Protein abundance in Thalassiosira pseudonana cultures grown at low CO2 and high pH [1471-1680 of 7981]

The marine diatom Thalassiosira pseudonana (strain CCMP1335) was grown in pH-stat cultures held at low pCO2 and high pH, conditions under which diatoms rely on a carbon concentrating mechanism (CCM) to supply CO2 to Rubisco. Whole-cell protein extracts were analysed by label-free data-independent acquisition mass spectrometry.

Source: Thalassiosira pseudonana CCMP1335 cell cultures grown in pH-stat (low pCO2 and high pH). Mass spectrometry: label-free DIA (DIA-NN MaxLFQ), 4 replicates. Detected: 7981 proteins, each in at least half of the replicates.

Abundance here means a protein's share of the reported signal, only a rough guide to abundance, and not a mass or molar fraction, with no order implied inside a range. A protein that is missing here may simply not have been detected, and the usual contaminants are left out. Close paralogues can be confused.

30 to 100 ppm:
Gene name	Protein name
ALD2	Aldehyde dehydrogenase
APM1	Mu subunit of tetrameric clathrin adaptor complex AP1
APS2	AP complex subunit sigma
APT2	adenine phosphoribosyltransferase
D6N170	Plastid Omp85-like protein
desI	Delta-6 fatty acid desaturase
DGD1	UDP-glucuronate decarboxylase
FUM1	fumarate hydratase
GPA2	Heterotrimeric G protein alpha subunit 1
GSK-3	Protein kinase domain-containing protein
HSF4	HSF-type DNA-binding domain-containing protein
KCS1	Beta-ketoacyl-coa synthase
KCT1	3-ketoacyl-coa thiolase, mitochondrial
Lhca2	Fucoxanthin chl a/c protein, lhca clade
lhcx1	Fucoxanthin chlorophyll a/c protein, LI818 clade
LTA4	Peptidase M1 leukotriene A4 hydrolase/aminopeptidase C-terminal domain-containing protein
MDH2	Malate dehydrogenase
rfC2	Replication factor C 36 kDa subunit
rfC_2	Replication factor C 37 KD subunit
RL30	RL30, ribosomal protein 30 60S large ribosomal subunit
RM17	Large ribosomal subunit protein bL17c
RM47	Large ribosomal subunit protein uL29m
ssrp1	FACT complex subunit SSRP1
SUPT6H	SUPT6H,-like protein to suppressor of ty 6
THAPSDRAFT_1014	Lon N-terminal domain-containing protein
THAPSDRAFT_10302	Uncharacterized protein
THAPSDRAFT_10470	Phosphoglycerate mutase
THAPSDRAFT_10560	Uncharacterized protein
THAPSDRAFT_10604	NAD(P)-binding domain-containing protein
THAPSDRAFT_1095	HslU--HslV peptidase
THAPSDRAFT_1109	Uncharacterized protein
THAPSDRAFT_11394	PA14 domain-containing protein
THAPSDRAFT_11572	Uncharacterized protein
THAPSDRAFT_11978	Acyl-lipid (7-3)-desaturase
THAPSDRAFT_1254	Chalcone isomerase domain-containing protein
THAPSDRAFT_12729	Trehalose-6-phosphate synthase
THAPSDRAFT_12983	cGMP-dependent protein kinase
THAPSDRAFT_1471	Exocyst complex component EXOC2/Sec5 N-terminal domain-containing protein
THAPSDRAFT_15887	Cyclin-dependent kinase 2 homolog
THAPSDRAFT_16303	Protein kinase domain-containing protein
THAPSDRAFT_17654	RNA exonuclease 4
THAPSDRAFT_1806	DIX domain-containing protein
THAPSDRAFT_18469	peptidylprolyl isomerase
THAPSDRAFT_1861	Trigger factor ribosome-binding bacterial domain-containing protein
THAPSDRAFT_1989	peptidylprolyl isomerase
THAPSDRAFT_20663	FAD-binding domain-containing protein
THAPSDRAFT_20670	Folate receptor-like domain-containing protein
THAPSDRAFT_20671	Uncharacterized protein
THAPSDRAFT_20940	protochlorophyllide reductase
THAPSDRAFT_20998	Microtubule-associated protein
THAPSDRAFT_21003	Uncharacterized protein
THAPSDRAFT_21081	Diatom pyrenoid component 2 domain-containing protein
THAPSDRAFT_21155	Uncharacterized protein
THAPSDRAFT_21327	Transmembrane protein
THAPSDRAFT_21419	Uncharacterized protein
THAPSDRAFT_21475	Eukaryotic translation initiation factor 3 30 kDa subunit
THAPSDRAFT_21538	5-oxoprolinase
THAPSDRAFT_2171	EF-hand domain-containing protein
THAPSDRAFT_21837	Uncharacterized protein
THAPSDRAFT_21905	(d)CMP kinase
THAPSDRAFT_21908	Mitochondrial splicing suppressor 51-like C-terminal domain-containing protein
THAPSDRAFT_21933	Uncharacterized protein
THAPSDRAFT_21941	DEK-C domain-containing protein
THAPSDRAFT_21996	Casein kinase I
THAPSDRAFT_22315	Uncharacterized protein
THAPSDRAFT_22546	Membrane insertase YidC/Oxa/ALB C-terminal domain-containing protein
THAPSDRAFT_22623	WW domain-containing protein
THAPSDRAFT_22768	15-cis-phytoene synthase
THAPSDRAFT_22777	Uncharacterized protein
THAPSDRAFT_2280	Glutaredoxin domain-containing protein
THAPSDRAFT_22901	Nuclease associated modular domain-containing protein
THAPSDRAFT_22963	WW domain-containing protein
THAPSDRAFT_23012	Knl1 C-terminal RWD domain-containing protein
THAPSDRAFT_2310	Uncharacterized protein
THAPSDRAFT_23747	Uncharacterized protein
THAPSDRAFT_23762	Uncharacterized protein
THAPSDRAFT_2380	CBS domain-containing protein
THAPSDRAFT_23808	Uncharacterized protein
THAPSDRAFT_23857	C2H2-type domain-containing protein
THAPSDRAFT_23942	Protein kinase domain-containing protein
THAPSDRAFT_24073	Bromo domain-containing protein
THAPSDRAFT_24145	Fungal lipase-like domain-containing protein
THAPSDRAFT_24569	Uncharacterized protein
THAPSDRAFT_24616	Integral membrane bound transporter domain-containing protein
THAPSDRAFT_24780	Pentacotripeptide-repeat region of PRORP domain-containing protein
THAPSDRAFT_24820	Uncharacterized protein
THAPSDRAFT_25128	protein-disulfide reductase
THAPSDRAFT_25278	AD domain-containing protein
THAPSDRAFT_25516	Uncharacterized protein
THAPSDRAFT_25689	Ribosomal RNA methyltransferase FtsJ domain-containing protein
THAPSDRAFT_25703	Uncharacterized protein
THAPSDRAFT_25796	Uncharacterized protein
THAPSDRAFT_260923	Carbamoyltransferase
THAPSDRAFT_261844	phospholipase D
THAPSDRAFT_261878	PDZ domain-containing protein
THAPSDRAFT_262367	Thylakoid lumen 15.0-kDa protein
THAPSDRAFT_262371	Intron-binding protein aquarius
THAPSDRAFT_262422	RNA helicase
THAPSDRAFT_262775	Uncharacterized protein
THAPSDRAFT_262874	TATA-binding protein interacting (TIP20) domain-containing protein
THAPSDRAFT_26398	Ubiquitin carboxyl-terminal hydrolase
THAPSDRAFT_264237	PABS domain-containing protein
THAPSDRAFT_264317	Uncharacterized protein
THAPSDRAFT_264891	Glucosylceramidase
THAPSDRAFT_26523	S-(hydroxymethyl)glutathione dehydrogenase
THAPSDRAFT_268552	Shikimate dehydrogenase (NADP(+))
THAPSDRAFT_268576	YtoQ family protein
THAPSDRAFT_268598	KRR1 small subunit processome component
THAPSDRAFT_269063	RCK C-terminal domain-containing protein
THAPSDRAFT_269764	Pseudouridine synthase RsuA/RluA-like domain-containing protein
THAPSDRAFT_270148	Heat shock protein-like protein
THAPSDRAFT_2703	Cell division control protein 73 C-terminal domain-containing protein
THAPSDRAFT_270310	Thioredoxin domain-containing protein
THAPSDRAFT_270328	Glutamyl-tRNA reductase
THAPSDRAFT_27377	Peptidase S9 prolyl oligopeptidase catalytic domain-containing protein
THAPSDRAFT_27556	Uncharacterized protein
THAPSDRAFT_29166	Uncharacterized protein
THAPSDRAFT_30701	amino-acid N-acetyltransferase
THAPSDRAFT_31415	N6-adenine-specific methylase
THAPSDRAFT_31465	Brix domain-containing protein
THAPSDRAFT_31737	Fumarylacetoacetase-like C-terminal domain-containing protein
THAPSDRAFT_31818	Mitochondriale tricarboxylate carrier protein
THAPSDRAFT_31921	glutaminase
THAPSDRAFT_32137	phosphoserine phosphatase
THAPSDRAFT_32176	Autophagy-related protein
THAPSDRAFT_32805	AAA+ ATPase domain-containing protein
THAPSDRAFT_32894	50S ribosomal protein L13
THAPSDRAFT_33859	NAD(P) transhydrogenase, mitochondrial
THAPSDRAFT_33868	Probable eh domain-containing protein
THAPSDRAFT_33871	protein-serine/threonine phosphatase
THAPSDRAFT_33937	NADH-cytochrome b5 reductase
THAPSDRAFT_34332	Mre11 DNA-binding domain-containing protein
THAPSDRAFT_34507	protein-serine/threonine phosphatase
THAPSDRAFT_35049	Rhodanese domain-containing protein
THAPSDRAFT_35059	Myosin motor domain-containing protein
THAPSDRAFT_35103	Dynamin-type G domain-containing protein
THAPSDRAFT_354	RNA helicase
THAPSDRAFT_35818	Uncharacterized protein
THAPSDRAFT_36099	NifU like N terminal domain, iron
THAPSDRAFT_36223	cGMP-dependent protein kinase
THAPSDRAFT_36243	Peptidyl-prolyl cis-trans isomerase
THAPSDRAFT_36420	DNA topoisomerase 2
THAPSDRAFT_36454	Ribosomal protein
THAPSDRAFT_36525	phosphoribosylanthranilate isomerase
THAPSDRAFT_36709	NAD(P)-binding domain-containing protein
THAPSDRAFT_37240	U2A'/phosphoprotein 32 family A C-terminal domain-containing protein
THAPSDRAFT_37443	Acireductone dioxygenase
THAPSDRAFT_37486	Uncharacterized protein
THAPSDRAFT_37965	Uncharacterized protein
THAPSDRAFT_38261	NADH dehydrogenase [ubiquinone] 1 alpha subcomplex subunit 13
THAPSDRAFT_38460	Uncharacterized protein
THAPSDRAFT_3858	Elongation factor 1-alpha
THAPSDRAFT_3870	NADH:ubiquinone oxidoreductase intermediate-associated protein 30 domain-containing protein
THAPSDRAFT_38780	Uncharacterized protein
THAPSDRAFT_38807	2-dehydro-3-deoxyphosphogluconate aldolase
THAPSDRAFT_39315	Peptidase M20 dimerisation domain-containing protein
THAPSDRAFT_39516	GTP 3',8-cyclase
THAPSDRAFT_39606	Serine--tRNA ligase
THAPSDRAFT_40097	GOLD domain-containing protein
THAPSDRAFT_40265	Uncharacterized protein
THAPSDRAFT_40894	J domain-containing protein
THAPSDRAFT_4160	dolichyl-diphosphooligosaccharide--protein glycotransferase
THAPSDRAFT_42074	Threonine dehydratase
THAPSDRAFT_42652	OBG-type G domain-containing protein
THAPSDRAFT_43120	Thioredoxin domain-containing protein
THAPSDRAFT_4387	Mitochondrial carrier protein
THAPSDRAFT_4531	Protein kinase domain-containing protein
THAPSDRAFT_4552	3-beta hydroxysteroid dehydrogenase/isomerase domain-containing protein
THAPSDRAFT_4704	Phospholipid/glycerol acyltransferase domain-containing protein
THAPSDRAFT_4737	Uncharacterized protein
THAPSDRAFT_4774	Cytochrome b5 heme-binding domain-containing protein
THAPSDRAFT_5135	Rubisco LSMT substrate-binding domain-containing protein
THAPSDRAFT_5180	Methyltransferase type 11 domain-containing protein
THAPSDRAFT_5325	ODAD1 central coiled coil region domain-containing protein
THAPSDRAFT_5410	DUF2428 domain-containing protein
THAPSDRAFT_5470	CBS domain-containing protein
THAPSDRAFT_5545	PDZ domain-containing protein
THAPSDRAFT_5576	Uncharacterized protein
THAPSDRAFT_5760	Uncharacterized protein
THAPSDRAFT_5896	Uncharacterized protein
THAPSDRAFT_6017	Uncharacterized protein
THAPSDRAFT_6093	Uncharacterized protein
THAPSDRAFT_7617	PPIase cyclophilin-type domain-containing protein
THAPSDRAFT_8397	Large ribosomal subunit protein mL59 domain-containing protein
THAPSDRAFT_8541	Rhodanese domain-containing protein
THAPSDRAFT_8827	Uncharacterized protein
THAPSDRAFT_9252	Uncharacterized protein
THAPSDRAFT_9287	Alpha/beta hydrolase fold-3 domain-containing protein
THAPSDRAFT_9776	Uncharacterized protein
THAPSDRAFT_9795	Uncharacterized protein
THAPSDRAFT_9867	Translation initiation factor eIF2B subunit gamma
THAPSDRAFT_bd1778	ABM domain-containing protein
THAPSDRAFT_bd298	ABM domain-containing protein
THAPS_10811	Endonuclease/exonuclease/phosphatase domain-containing protein
THAPS_10842	Uncharacterized protein
THAPS_12594	Chitin-binding type-1 domain-containing protein
THAPS_23357	Possibly a phosphatase from the CbbY protein family
THAPS_23416	SCP domain-containing protein
THAPS_23568	NAA35-like TPR repeats domain-containing protein
THAPS_23584	Large ribosomal subunit protein uL24 C-terminal domain-containing protein
THAPS_23606	CUE domain-containing protein
THAPS_25437	Fructose-1,6-bisphosphatase, cytosolic
THAPS_35239	Spliceosome associated factor 3b, subunit 3 130kD spliceosome associated protein
THAPS_41333	WD-40 repeat containing protein
THAPS_6704	NADH dehydrogenase [ubiquinone] 1 beta subcomplex subunit 9
THAPS_6810	Uncharacterized protein
THAPS_7024	PLD phosphodiesterase domain-containing protein
TMS1	Bifunctional dihydrofolate reductase-thymidylate synthase
UBC2	E2 ubiquitin-conjugating enzyme
VAT3	V-type proton ATPase subunit